# TBC1D8B (TBC1 domain family member 8B), Sus scrofa

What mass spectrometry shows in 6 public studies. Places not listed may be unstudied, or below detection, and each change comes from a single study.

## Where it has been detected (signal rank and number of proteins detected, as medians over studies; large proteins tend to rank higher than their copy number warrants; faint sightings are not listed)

  pituitary gland: no. 1900 of 6400 (1 study)
  pancreas: no. 2900 of 6500 (2 studies, 2100 to 3700)
  anterior pituitary cells: no. 3100 of 6400 (1 study)
  left atrium: no. 2900 of 5200 (1 study)
  right atrium: no. 3100 of 5200 (1 study)
  pancreatic ductal organoids: no. 4400 of 8300 (1 study)